Title: GDP-fucose transporter 1 (GFT1) in Arabidopsis thaliana

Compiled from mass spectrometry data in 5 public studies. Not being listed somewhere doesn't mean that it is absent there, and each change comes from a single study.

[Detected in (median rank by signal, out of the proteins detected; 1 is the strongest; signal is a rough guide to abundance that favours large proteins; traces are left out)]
- root | no. 3600 of 7300 (2 studies, 2600 to 4700)

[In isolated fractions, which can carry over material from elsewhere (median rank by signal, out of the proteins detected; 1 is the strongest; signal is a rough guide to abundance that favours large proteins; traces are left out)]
- root, plasma membrane | no. 1200 of 4800 (1 study)

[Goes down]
- imbibed (48 h) vs after-ripened seeds, monosomal fraction — seeds of Arabidopsis thaliana accession Cvi-0 — 4.1-fold (n=3)
- nitrogen starvation vs control with nitrogen, in atg5 knockout — Arabidopsis thaliana plants — 3.5-fold (n=4)
- nitrogen starvation vs control with nitrogen, in atg8 nine-gene mutant — Arabidopsis thaliana plants — quantified only in atg8 control (n=4)